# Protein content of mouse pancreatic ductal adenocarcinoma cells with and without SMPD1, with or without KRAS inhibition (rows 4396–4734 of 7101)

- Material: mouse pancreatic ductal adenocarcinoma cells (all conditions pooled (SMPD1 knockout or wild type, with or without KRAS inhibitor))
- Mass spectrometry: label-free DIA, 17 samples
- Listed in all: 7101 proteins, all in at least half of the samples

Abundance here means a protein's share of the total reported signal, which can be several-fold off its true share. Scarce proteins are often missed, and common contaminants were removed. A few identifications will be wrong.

| gene | name | share (ppm) |
| --- | --- | --- |
| Itsn1 | Intersectin-1 | 10 |
| Cbr4 | 3-oxoacyl-[acyl-carrier-protein] reductase | 10 |
| Tmem65 | Transmembrane protein 65 | 10 |
| Aplf | Aprataxin and PNK-like factor | 10 |
| Znf598 | E3 ubiquitin-protein ligase ZNF598 | 10 |
| Aqp1 | Aquaporin-1 | 10 |
| Ogfod3 | 2-oxoglutarate and iron-dependent oxygenase domain-containing protein 3 | 10 |
| Ccdc51 | Mitochondrial potassium channel | 10 |
| Sav1 | Protein salvador homolog 1 | 10 |
| Cdc42ep4 | Cdc42 effector protein 4 | 10 |
| QNG1 | Queuosine 5'-phosphate N-glycosylase/hydrolase | 10 |
| Adh7 | All-trans-retinol dehydrogenase [NAD(+)] ADH7 | 10 |
| Gosr2 | Golgi SNAP receptor complex member 2 | 10 |
| Pdcl | Phosducin-like protein | 10 |
| Zyg11b | Protein zyg-11 homolog B | 10 |
| Arpc1a | Actin-related protein 2/3 complex subunit 1A | 10 |
| Alkbh3 | Alpha-ketoglutarate-dependent dioxygenase alkB homolog 3 | 10 |
| Pc | Pyruvate carboxylase, mitochondrial | 10 |
| Mtch1 | Mitochondrial carrier homolog 1 | 10 |
| Upf2 | Regulator of nonsense transcripts 2 | 10 |
| Znf687 | Zinc finger protein 687 | 10 |
| Smarcd3 | SWI/SNF-related matrix-associated actin-dependent regulator of chromatin subfamily D member 3 | 10 |
| Commd1 | COMM domain-containing protein 1 | 10 |
| Deptor | DEP domain-containing mTOR-interacting protein | 10 |
| Camsap2 | Calmodulin-regulated spectrin-associated protein 2 | 10 |
| Nbdy | Negative regulator of P-body association | 10 |
| Srbd1 | Isoform of Q497V5, S1 RNA binding domain 1 | 10 |
| Agap3 | Arf-GAP with GTPase, ANK repeat and PH domain-containing protein 3 | 10 |
| Ccn1 | CCN family member 1 | 10 |
| Unk | RING finger protein unkempt homolog | 10 |
| Arl8a | ADP-ribosylation factor-like protein 8A | 10 |
| Pi4ka | Phosphatidylinositol 4-kinase alpha | 10 |
| Mtmr12 | Myotubularin-related protein 12 | 10 |
| Alg1 | Chitobiosyldiphosphodolichol beta-mannosyltransferase | 10 |
| Dguok | Deoxyguanosine kinase, mitochondrial | 10 |
| Arhgap5 | Rho GTPase-activating protein 5 | 10 |
| Ppox | Protoporphyrinogen oxidase | 10 |
| Timm23 | Isoform of Q9WTQ8, Translocase of inner mitochondrial membrane 23 | 10 |
| Camlg | Guided entry of tail-anchored proteins factor CAMLG | 10 |
| Ric8a | Chaperone Ric-8A | 10 |
| Rab11fip1 | Isoform of Q9D620, RAB11 family interacting protein 1 (class I) | 10 |
| Smarcad1 | SWI/SNF-related matrix-associated actin-dependent regulator of chromatin subfamily A containing DEAD/H box 1 | 10 |
| Tmem41b | Transmembrane protein 41B | 10 |
| Bloc1s3 | Biogenesis of lysosome-related organelles complex 1 subunit 3 | 10 |
| Ranbp10 | Ran-binding protein 10 | 10 |
| Alg10b | Dol-P-Glc:Glc(2)Man(9)GlcNAc(2)-PP-Dol alpha-1,2-glucosyltransferase | 10 |
| Smim12 | Small integral membrane protein 12 | 10 |
| Exoc3 | Exocyst complex component 3 | 10 |
| Ndufa11 | NADH dehydrogenase [ubiquinone] 1 alpha subcomplex subunit 11 | 10 |
| G6pc3 | Glucose-6-phosphatase 3 | 10 |
| Ncald | Neurocalcin-delta | 10 |
| Arid1b | AT-rich interactive domain-containing protein 1B | 10 |
| Plekhm1 | Pleckstrin homology domain-containing family M member 1 | 10 |
| Cmip | C-Maf-inducing protein | 10 |
| Sowahc | Ankyrin repeat domain-containing protein SOWAHC | 10 |
| Pacc1 | Proton-activated chloride channel | 10 |
| Kiaa2013 | Uncharacterized protein KIAA2013 | 10 |
| Numb | Protein numb homolog | 10 |
| Borcs6 | BLOC-1-related complex subunit 6 | 10 |
| Pdx1 | Pancreas/duodenum homeobox protein 1 | 10 |
| Ndufaf1 | Complex I intermediate-associated protein 30, mitochondrial | 10 |
| Gtf3c3 | General transcription factor IIIC, polypeptide 3 | 10 |
| Spen | Isoform of Q62504, Spen family transcription repressor | 10 |
| Slc39a1 | Zinc transporter ZIP1 | 9.9 |
| Tm9sf1 | Transmembrane 9 superfamily member 1 | 9.9 |
| Ddhd2 | Triacylglycerol hydrolase DDHD2 | 9.9 |
| Tbrg4 | FAST kinase domain-containing protein 4 | 9.9 |
| Tnfrsf22 | Tumor necrosis factor receptor superfamily member 22 | 9.9 |
| Plxna2 | Plexin-A2 | 9.9 |
| Birc2 | Baculoviral IAP repeat-containing protein 2 | 9.9 |
| Psmc3ip | Homologous-pairing protein 2 homolog | 9.9 |
| Scrn1 | Secernin-1 | 9.9 |
| Zdhhc3 | Isoform of Q8R173, Palmitoyltransferase | 9.9 |
| Cebpzos | Protein CEBPZOS | 9.9 |
| Sos1 | Son of sevenless homolog 1 | 9.9 |
| Bcs1l | Mitochondrial chaperone BCS1 | 9.8 |
| Tnfrsf1b | Tumor necrosis factor receptor superfamily member 1B | 9.8 |
| Gmppa | Mannose-1-phosphate guanylyltransferase regulatory subunit alpha | 9.8 |
| Ubp1 | Upstream-binding protein 1 | 9.8 |
| Pogz | Pogo transposable element with ZNF domain | 9.8 |
| Ehmt1 | Histone-lysine N-methyltransferase EHMT1 | 9.8 |
| Nbea | Neurobeachin | 9.8 |
| Prpf18 | Pre-mRNA-splicing factor 18 | 9.8 |
| Rsrc1 | Serine/Arginine-related protein 53 | 9.8 |
| Gemin2 | Gem-associated protein 2 | 9.8 |
| Macir | Macrophage immunometabolism regulator | 9.8 |
| Tmcc3 | Transmembrane and coiled-coil domain protein 3 | 9.8 |
| Cbl | E3 ubiquitin-protein ligase CBL | 9.8 |
| Wdr48 | WD repeat-containing protein 48 | 9.8 |
| Atad2 | Isoform of Q8CDM1, ATPase family, AAA domain containing 2 | 9.8 |
| Agap1 | Arf-GAP with GTPase, ANK repeat and PH domain-containing protein 1 | 9.8 |
| Itpripl2 | Inositol 1,4,5-trisphosphate receptor-interacting protein-like 2 | 9.8 |
| Cox19 | Cytochrome c oxidase assembly protein COX19 | 9.8 |
| Fadd | FAS-associated death domain protein | 9.8 |
| Dnaaf10 | Dynein axonemal assembly factor 10 | 9.8 |
| Rabggta | Geranylgeranyl transferase type-2 subunit alpha | 9.8 |
| Slain2 | SLAIN motif-containing protein 2 | 9.7 |
| Extl2 | Exostosin-like 2 | 9.7 |
| Cdh16 | Cadherin-16 | 9.7 |
| Slc39a10 | Zinc transporter ZIP10 | 9.7 |
| Isg20 | Interferon-stimulated gene 20 kDa protein | 9.7 |
| Tspan7 | Tetraspanin-7 | 9.7 |
| Tubgcp3 | Gamma-tubulin complex component 3 | 9.7 |
| Trip4 | Activating signal cointegrator 1 | 9.7 |
| Timm21 | Mitochondrial import inner membrane translocase subunit Tim21 | 9.7 |
| Lrrc8a | Volume-regulated anion channel subunit LRRC8A | 9.7 |
| Bmal1 | Basic helix-loop-helix ARNT-like protein 1 | 9.7 |
| Chd1l | Chromodomain-helicase-DNA-binding protein 1-like | 9.7 |
| Eaf1 | ELL-associated factor 1 | 9.6 |
| Cyp4b1 | Cytochrome P450 4B1 | 9.6 |
| Cdc42bpa | Serine/threonine-protein kinase MRCK alpha | 9.6 |
| Cdc23 | Cell division cycle protein 23 homolog | 9.6 |
| Ankrd13d | Ankyrin repeat domain-containing protein 13D | 9.6 |
| Cog4 | Conserved oligomeric Golgi complex subunit 4 | 9.6 |
| Nsd2 | Histone-lysine N-methyltransferase NSD2 | 9.6 |
| Sytl5 | Synaptotagmin-like protein 5 | 9.6 |
| Ppil2 | RING-type E3 ubiquitin-protein ligase PPIL2 | 9.6 |
| Egfr | Epidermal growth factor receptor | 9.6 |
| Anapc7 | Anaphase-promoting complex subunit 7 | 9.6 |
| Adgrg2 | Adhesion G-protein coupled receptor G2 | 9.6 |
| Znhit6 | Box C/D snoRNA protein 1 | 9.6 |
| S100a15a | Protein S100-A15A | 9.6 |
| Magi2 | Isoform of Q9WVQ1, Membrane associated guanylate kinase, WW and PDZ domain containing 2 | 9.6 |
| Ttc39b | Tetratricopeptide repeat protein 39B | 9.6 |
| Scarf2 | Scavenger receptor class F member 2 | 9.6 |
| Fbxl20 | F-box/LRR-repeat protein 20 | 9.5 |
| Hsd17b8 | (3R)-3-hydroxyacyl-CoA dehydrogenase | 9.5 |
| Diaph2 | Protein diaphanous homolog 2 | 9.5 |
| Ing1 | Inhibitor of growth protein 1 | 9.5 |
| Nudt3 | Diphosphoinositol polyphosphate phosphohydrolase 1 | 9.5 |
| Gpatch8 | G patch domain-containing protein 8 | 9.5 |
| Pgm3 | Phosphoacetylglucosamine mutase | 9.5 |
| Daxx | Isoform of O35613, Death domain-associated protein 6 | 9.5 |
| Wdr6 | tRNA (34-2'-O)-methyltransferase regulator WDR6 | 9.5 |
| Znf668 | Zinc finger protein 668 | 9.5 |
| Atxn3 | Ataxin-3 | 9.5 |
| Flvcr1 | Choline/ethanolamine transporter FLVCR1 | 9.5 |
| Kif23 | Kinesin-like protein KIF23 | 9.5 |
| Ubiad1 | UbiA prenyltransferase domain-containing protein 1 | 9.4 |
| Mtmr3 | Isoform of Q8K296, Phosphatidylinositol-3-phosphate phosphatase | 9.4 |
| Chd1 | Chromodomain-helicase-DNA-binding protein 1 | 9.4 |
| Ccdc97 | Coiled-coil domain-containing protein 97 | 9.4 |
| Exoc8 | Exocyst complex component 8 | 9.4 |
| Uqcc3 | Ubiquinol-cytochrome-c reductase complex assembly factor 3 | 9.4 |
| Aim2 | Interferon-inducible protein AIM2 | 9.4 |
| Riok3 | Serine/threonine-protein kinase RIO3 | 9.4 |
| Vps11 | Vacuolar protein sorting-associated protein 11 homolog | 9.4 |
| Retreg1 | Reticulophagy regulator 1 | 9.4 |
| Ep400 | E1A-binding protein p400 | 9.4 |
| Atg5 | Autophagy protein 5 | 9.4 |
| Nfia | Nuclear factor 1 A-type | 9.4 |
| Gata6 | Transcription factor GATA-6 | 9.4 |
| Bcas3 | BCAS3 microtubule associated cell migration factor | 9.4 |
| Commd10 | COMM domain-containing protein 10 | 9.4 |
| Timm10b | Mitochondrial import inner membrane translocase subunit Tim10 B | 9.4 |
| Pwwp3a | PWWP domain-containing DNA repair factor 3A | 9.4 |
| Ftsj1 | tRNA (cytidine(32)/guanosine(34)-2'-O)-methyltransferase | 9.4 |
| Ston1 | Stonin-1 | 9.4 |
| Zc3h7b | Zinc finger CCCH type containing 7B | 9.4 |
| Ephx1 | Epoxide hydrolase 1 | 9.4 |
| Chmp7 | Charged multivesicular body protein 7 | 9.4 |
| Aars2 | Alanine--tRNA ligase, mitochondrial | 9.3 |
| Znf330 | Zinc finger protein 330 | 9.3 |
| Derl2 | Derlin-2 | 9.3 |
| Osbpl2 | Oxysterol-binding protein-related protein 2 | 9.3 |
| Mrps24 | Small ribosomal subunit protein uS3m | 9.3 |
| Naa12 | N-terminal amino-acid N(alpha)-acetyltransferase NatA | 9.3 |
| Gm50478 | Predicted gene, 50478 | 9.3 |
| Frs2 | Fibroblast growth factor receptor substrate 2 | 9.3 |
| Zkscan1 | Zinc finger protein with KRAB and SCAN domains 1 | 9.3 |
| Irs1 | Insulin receptor substrate 1 | 9.3 |
| Alg11 | GDP-Man:Man(3)GlcNAc(2)-PP-Dol alpha-1,2-mannosyltransferase | 9.3 |
| Stat5b | Signal transducer and activator of transcription 5B | 9.3 |
| Nop53 | Ribosome biogenesis protein NOP53 | 9.3 |
| Cmtr1 | Cap-specific mRNA (nucleoside-2'-O-)-methyltransferase 1 | 9.3 |
| Bcl10 | B-cell lymphoma/leukemia 10 | 9.3 |
| Ppp1r13b | Apoptosis-stimulating of p53 protein 1 | 9.3 |
| Tbk1 | Serine/threonine-protein kinase TBK1 | 9.3 |
| Ly96 | Lymphocyte antigen 96 | 9.3 |
| Sbno1 | Isoform of Q689Z5, Sbno1 protein | 9.3 |
| Srxn1 | Sulfiredoxin-1 | 9.3 |
| Dnase2 | Deoxyribonuclease-2-alpha | 9.3 |
| Itprid2 | Protein ITPRID2 | 9.2 |
| Tbce | Tubulin-specific chaperone E | 9.2 |
| Pptc7 | Protein phosphatase PTC7 homolog | 9.2 |
| Stk11 | Serine/threonine-protein kinase STK11 | 9.2 |
| Retsat | All-trans-retinol 13,14-reductase | 9.2 |
| Kifc5b | Kinesin-like protein | 9.2 |
| Acan | Aggrecan core protein | 9.2 |
| Tlcd3a | TLC domain-containing protein 3A | 9.2 |
| Itch | E3 ubiquitin-protein ligase Itchy | 9.2 |
| Gtpbp6 | Putative GTP-binding protein 6 | 9.2 |
| Fnta | Protein farnesyltransferase/geranylgeranyltransferase type-1 subunit alpha | 9.2 |
| Ltv1 | Protein LTV1 homolog | 9.2 |
| Vps13a | Intermembrane lipid transfer protein VPS13A | 9.2 |
| Spin1 | Spindlin-1 | 9.2 |
| Galnt10 | Polypeptide N-acetylgalactosaminyltransferase 10 | 9.1 |
| Fndc3b | Fibronectin type III domain-containing protein 3B | 9.1 |
| Cdk12 | Cyclin-dependent kinase 12 | 9.1 |
| Chaf1b | Chromatin assembly factor 1 subunit B | 9.1 |
| Cuedc2 | CUE domain-containing protein 2 | 9.1 |
| Timm22 | Mitochondrial import inner membrane translocase subunit Tim22 | 9.1 |
| Ccnl1 | Cyclin-L1 | 9.1 |
| Fuca2 | Plasma alpha-L-fucosidase | 9.1 |
| Nfxl1 | Nuclear transcription factor, X-box binding-like 1 | 9.1 |
| Tprn | Taperin | 9.1 |
| Ranbp9 | Ran-binding protein 9 | 9.1 |
| Tmub1 | Transmembrane and ubiquitin-like domain-containing protein 1 | 9.1 |
| Smad1 | Mothers against decapentaplegic homolog 1 | 9.1 |
| Nudt16l1 | Tudor-interacting repair regulator protein | 9.1 |
| Arhgef16 | Rho guanine nucleotide exchange factor 16 | 9.1 |
| Cdk13 | Cyclin-dependent kinase 13 | 9.1 |
| Kdm2a | Isoform of P59997, Lysine (K)-specific demethylase 2A | 9.1 |
| Pigb | GPI alpha-1,2-mannosyltransferase 3 | 9.1 |
| Tecpr1 | Tectonin beta-propeller repeat-containing protein 1 | 9.1 |
| Fam98c | Family with sequence similarity 98, member C | 9.1 |
| Ubtd2 | Ubiquitin domain-containing protein 2 | 9.1 |
| Ubxn6 | UBX domain-containing protein 6 | 9 |
| Rab24 | Ras-related protein Rab-24 | 9 |
| Fbxo3 | F-box only protein 3 | 9 |
| Ap3m1 | AP-3 complex subunit mu-1 | 9 |
| Hmgcll1 | 3-hydroxy-3-methylglutaryl-CoA lyase, cytoplasmic | 9 |
| Gramd4 | GRAM domain-containing protein 4 | 9 |
| Znf609 | Zinc finger protein 609 | 9 |
| Ltbr | Tumor necrosis factor receptor superfamily member 3 | 9 |
| Sgtb | Small glutamine-rich tetratricopeptide repeat-containing protein beta | 9 |
| Opa3 | Optic atrophy 3 protein homolog | 9 |
| Adar | Double-stranded RNA-specific adenosine deaminase | 9 |
| Ly6c1 | Lymphocyte antigen 6C1 | 9 |
| Rnf7 | RING-box protein 2 | 9 |
| Cdk18 | Cyclin-dependent kinase 18 | 9 |
| Fhip1b | FHF complex subunit HOOK-interacting protein 1B | 9 |
| S100a14 | Protein S100-A14 | 9 |
| Ergic2 | Endoplasmic reticulum-Golgi intermediate compartment protein 2 | 9 |
| Rnaseh2b | Ribonuclease H2 subunit B | 9 |
| Haus7 | HAUS augmin-like complex subunit 7 | 9 |
| Mtss1 | Protein MTSS 1 | 9 |
| Zc2hc1a | Zinc finger C2HC domain-containing protein 1A | 9 |
| Ccdc28a | Isoform of Q8CEI3, Coiled-coil domain containing 28A | 9 |
| Sema4b | Semaphorin-4B | 8.9 |
| Uap1 | UDP-N-acetylhexosamine pyrophosphorylase | 8.9 |
| Trim56 | E3 ubiquitin-protein ligase TRIM56 | 8.9 |
| Naa35 | N-alpha-acetyltransferase 35, NatC auxiliary subunit | 8.9 |
| Alg9 | Alpha-1,2-mannosyltransferase ALG9 | 8.9 |
| Tbc1d1 | TBC1 domain family member 1 | 8.9 |
| Znf512 | Zinc finger protein 512 | 8.9 |
| Smc6 | Structural maintenance of chromosomes protein 6 | 8.9 |
| Myzap | Myocardial zonula adherens protein | 8.9 |
| Usp8 | Ubiquitin carboxyl-terminal hydrolase 8 | 8.9 |
| Tdp1 | Tyrosyl-DNA phosphodiesterase 1 | 8.9 |
| Maged1 | Melanoma-associated antigen D1 | 8.9 |
| Krit1 | Krev interaction trapped protein 1 | 8.9 |
| Kifc1 | Kinesin-like protein KIFC1 | 8.9 |
| Taf7 | Transcription initiation factor TFIID subunit 7 | 8.8 |
| Mon2 | Protein MON2 homolog | 8.8 |
| Usp6nl | USP6 N-terminal-like protein | 8.8 |
| Mt1 | Metallothionein-1 | 8.8 |
| Zfpm1 | Zinc finger protein ZFPM1 | 8.8 |
| Bcl2l15 | Bcl-2-like protein 15 | 8.8 |
| Frmd4a | FERM domain-containing protein 4A | 8.8 |
| Acsbg1 | Long-chain-fatty-acid--CoA ligase ACSBG1 | 8.8 |
| Rbm33 | RNA-binding protein 33 | 8.8 |
| Cinp | Cyclin-dependent kinase 2-interacting protein | 8.8 |
| Dnajc21 | DnaJ homolog subfamily C member 21 | 8.8 |
| Vsig10 | V-set and immunoglobulin domain-containing protein 10 | 8.8 |
| Dok1 | Docking protein 1 | 8.8 |
| Tsc22d4 | TSC22 domain family protein 4 | 8.8 |
| Pbx1 | Pre-B-cell leukemia transcription factor 1 | 8.8 |
| Ddx41 | Probable ATP-dependent RNA helicase DDX41 | 8.8 |
| Tsen15 | Isoform of Q8R3W5, tRNA splicing endonuclease subunit 15 | 8.8 |
| Dgke | Diacylglycerol kinase epsilon | 8.8 |
| Rars2 | Probable arginine--tRNA ligase, mitochondrial | 8.8 |
| Pbk | Lymphokine-activated killer T-cell-originated protein kinase | 8.8 |
| Hook1 | Protein Hook homolog 1 | 8.8 |
| Ivl | Isoform of P48997, Involucrin | 8.8 |
| 8030462N17Rik | Isoform of Q8BH50, RIKEN cDNA 8030462N17 gene | 8.8 |
| Polr3a | DNA-directed RNA polymerase subunit | 8.8 |
| Cgref1 | Cell growth regulator with EF hand domain protein 1 | 8.8 |
| Dnajc11 | DnaJ homolog subfamily C member 11 | 8.8 |
| Zscan21 | Zinc finger and SCAN domain-containing protein 21 | 8.7 |
| Tbc1d12 | TBC1 domain family member 12 | 8.7 |
| Tars3 | Threonine--tRNA ligase 2, cytoplasmic | 8.7 |
| Arid2 | AT-rich interactive domain-containing protein 2 | 8.7 |
| Foxred1 | FAD-dependent oxidoreductase domain-containing protein 1 | 8.7 |
| Ebag9 | Receptor-binding cancer antigen expressed on SiSo cells | 8.7 |
| Ptcd2 | Pentatricopeptide repeat-containing protein 2, mitochondrial | 8.7 |
| Dcaf1 | DDB1- and CUL4-associated factor 1 | 8.7 |
| Thsd7a | Thrombospondin type-1 domain-containing protein 7A | 8.7 |
| Arhgap35 | Rho GTPase-activating protein 35 | 8.7 |
| Acbd6 | Acyl-CoA-binding domain-containing protein 6 | 8.7 |
| Abt1 | Activator of basal transcription 1 | 8.7 |
| Smpd2 | Sphingomyelin phosphodiesterase 2 | 8.7 |
| Decr2 | Peroxisomal 2,4-dienoyl-CoA reductase [(3E)-enoyl-CoA-producing] | 8.7 |
| Nav1 | Isoform of Q8CH77, Neuron navigator 1 | 8.7 |
| Bag5 | BAG family molecular chaperone regulator 5 | 8.7 |
| Rfx1 | MHC class II regulatory factor RFX1 | 8.7 |
| Tspan4 | Tetraspanin-4 | 8.7 |
| Atp13a3 | Polyamine-transporting ATPase 13A3 | 8.7 |
| Lyplal1 | Lysophospholipase-like protein 1 | 8.7 |
| Wdr81 | WD repeat-containing protein 81 | 8.7 |
| Gorasp1 | Golgi reassembly-stacking protein 1 | 8.6 |
| Exoc5 | Exocyst complex component 5 | 8.6 |
| Rassf1 | Ras association domain-containing protein 1 | 8.6 |
| Ikbip | Inhibitor of nuclear factor kappa-B kinase-interacting protein | 8.6 |
| Agk | Acylglycerol kinase, mitochondrial | 8.6 |
| Mbp | Myelin basic protein | 8.6 |
| Adam15 | Disintegrin and metalloproteinase domain-containing protein 15 | 8.6 |
| Slc9a6 | Sodium/hydrogen exchanger 6 | 8.6 |
| Ythdf1 | YTH domain-containing family protein 1 | 8.6 |
| Fkbp15 | FK506-binding protein 15 | 8.6 |
| Grpel2 | GrpE protein homolog 2, mitochondrial | 8.6 |
| Faah | Fatty-acid amide hydrolase 1 | 8.6 |
| Ppp1r35 | Protein phosphatase 1 regulatory subunit 35 | 8.6 |
| Sike1 | Suppressor of IKBKE 1 | 8.6 |
| Pon3 | Serum paraoxonase/lactonase 3 | 8.5 |
| Srcap | Isoform of A0A087WQ44, Snf2-related CREBBP activator protein | 8.5 |
| Tmem179b | Transmembrane protein 179B | 8.5 |
| Mrgbp | MRG/MORF4L-binding protein | 8.5 |
| Fam185a | Protein FAM185A | 8.5 |
| Pnkd | Probable thioesterase PNKD | 8.5 |
| Fmnl3 | Formin-like protein 3 | 8.5 |
| Med20 | Mediator of RNA polymerase II transcription subunit 20 | 8.5 |
| Trmt61a | tRNA (adenine(58)-N(1))-methyltransferase catalytic subunit TRMT61A | 8.5 |
| Clp1 | Polyribonucleotide 5'-hydroxyl-kinase Clp1 | 8.5 |
| Aven | Cell death regulator Aven | 8.5 |
| Anapc15 | Anaphase-promoting complex subunit 15 | 8.5 |
| Erg28 | Ergosterol biosynthetic protein 28 homolog | 8.5 |
| Bcar1 | Breast cancer anti-estrogen resistance protein 1 | 8.5 |
| Spag5 | Sperm-associated antigen 5 | 8.5 |
| Bloc1s1 | Biogenesis of lysosome-related organelles complex 1 subunit 1 | 8.5 |
| Atf7 | Isoform of Q8R0S1, Cyclic AMP-dependent transcription factor ATF-7 | 8.5 |
| Mllt1 | Btk-PH-domain binding protein | 8.5 |
| Appl1 | DCC-interacting protein 13-alpha | 8.5 |
| Thoc7 | THO complex subunit 7 homolog | 8.5 |
| Gyg | Isoform of Q9R062, Glycogenin | 8.5 |
| Tut7 | Terminal uridylyltransferase 7 | 8.5 |
| Cpsf7 | Cleavage and polyadenylation specificity factor subunit 7 | 8.5 |
| Trim65 | E3 ubiquitin-protein ligase TRIM65 | 8.5 |
| Osbpl9 | Oxysterol-binding protein-related protein 9 | 8.4 |